Snrpn, Small nuclear ribonucleoprotein-associated protein, Danio rerio

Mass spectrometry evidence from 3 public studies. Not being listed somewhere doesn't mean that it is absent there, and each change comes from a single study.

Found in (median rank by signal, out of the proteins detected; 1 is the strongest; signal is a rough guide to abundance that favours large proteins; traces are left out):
* embryo	no. 530 of 7700 (1 study)
* larva	no. 920 of 6000 (1 study)
* liver	no. 1300 of 5200 (1 study)